## PF3D7_0510100, KHDC4/BBP-like KH-domain type I domain-containing protein, Plasmodium falciparum

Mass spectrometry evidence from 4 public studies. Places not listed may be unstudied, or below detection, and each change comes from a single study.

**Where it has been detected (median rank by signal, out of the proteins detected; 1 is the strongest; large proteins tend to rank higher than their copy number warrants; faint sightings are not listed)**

- cultured cells	#1200 of 3800 (2 studies)
- cultured cells (Plasmodium falciparum with Homo sapiens)	#1600 of 2600 (1 study)
- asexual blood stage (Plasmodium falciparum with Homo sapiens)	#2500 of 5900 (1 study)
- gametocytes	#2400 of 4300 (1 study)

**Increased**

- Plasmodium falciparum parasites in cultured human red blood cells, whole cell lysate | GID2 knockout vs wild type | 1.7x (n=5)